# 5569531 – 60S ribosomal protein L21 in Aedes aegypti [Q1HRN4]

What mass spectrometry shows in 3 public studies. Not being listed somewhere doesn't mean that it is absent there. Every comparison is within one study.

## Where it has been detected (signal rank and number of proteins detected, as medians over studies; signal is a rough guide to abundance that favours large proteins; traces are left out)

* Aag-2 cells  #100 of 1400 (1 study)
* Aag-2 cells (Aedes aegypti with Chikungunya virus)  #100 of 1300 (1 study)
* larva  #270 of 860 (1 study)
* adult female  #200 of 450 (1 study)
* embryo (Aedes aegypti with Wolbachia pipientis)  #440 of 1000 (1 study)
* testis (Aedes aegypti with Wolbachia pipientis)  #1100 of 2400 (1 study)